**RHTO_02969 (Short-chain dehydrogenase/reductase SDR family protein) in Rhodotorula toruloides**

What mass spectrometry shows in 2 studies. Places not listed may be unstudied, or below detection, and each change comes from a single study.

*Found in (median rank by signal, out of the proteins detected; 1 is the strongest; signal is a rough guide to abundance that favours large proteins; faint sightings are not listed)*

- cultured cells  #1400 of 3000 (2 studies, 1300 to 1500)

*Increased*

- 120 h stationary phase vs 48 h exponential phase [Rhodotorula toruloides cells grown on xylose in batch bioreactors]: 1.8-fold (n=3)
- 168 h late stationary phase vs 48 h exponential phase [Rhodotorula toruloides cells grown on xylose in batch bioreactors]: 2-fold (n=3)